# Caenorhabditis elegans RING-type domain-containing protein (CELE_R74.8)

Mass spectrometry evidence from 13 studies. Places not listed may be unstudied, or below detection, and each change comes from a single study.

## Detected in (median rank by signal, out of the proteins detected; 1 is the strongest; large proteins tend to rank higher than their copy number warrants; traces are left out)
• gonad	no. 1500 of 2500 (1 study)
• whole animal	no. 2200 of 5000 (3 studies, 2000 to 2200)
• whole organism	no. 2400 of 5100 (3 studies, 2400 to 2500)
• whole body	no. 2900 of 5100 (4 studies, 2400 to 3200)
• young adult	no. 3200 of 5200 (2 studies, 2900 to 3400)

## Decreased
• daf-2(e1370) vs wild type, both at day 15 of adulthood [whole adult C. elegans worms]: quantified only in WT day 15 (n=4)

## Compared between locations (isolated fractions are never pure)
• gonad vs intestine, tissue pooled from five worms [Caenorhabditis elegans]: quantified only in gonad, 5 worms (n=4)